**EIF4B, Eukaryotic translation initiation factor 4B, Bos taurus [F1MYS7]**

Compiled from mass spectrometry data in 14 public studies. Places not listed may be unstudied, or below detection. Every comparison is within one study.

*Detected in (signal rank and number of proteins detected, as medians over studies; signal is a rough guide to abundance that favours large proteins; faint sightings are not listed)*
MDBK cells (Bos taurus with Caprine alphaherpesvirus 1): #230 of 3100 (1 study)
MDBK cells: #260 of 3100 (1 study)
testis: #310 of 4400 (1 study)
cumulus cells: #510 of 2100 (1 study)
kidney: #920 of 5200 (1 study)
rumen epithelium: #700 of 3000 (1 study)
endometrial epithelial cells: #540 of 1700 (1 study)
arcuate nucleus: #1300 of 4300 (1 study)
anterior pituitary: #1200 of 3800 (1 study)
blastocyst: #970 of 2200 (2 studies, 570 to 1400)
corpus luteum: #900 of 1700 (1 study)
cerebral cortex: #830 of 1200 (1 study)
submandibular gland: #1600 of 3100 (1 study)

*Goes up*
culture medium of knee articular cartilage explants from 1-2-week-old calves | dexamethasone vs none, both after mechanical injury | 6x (n=3)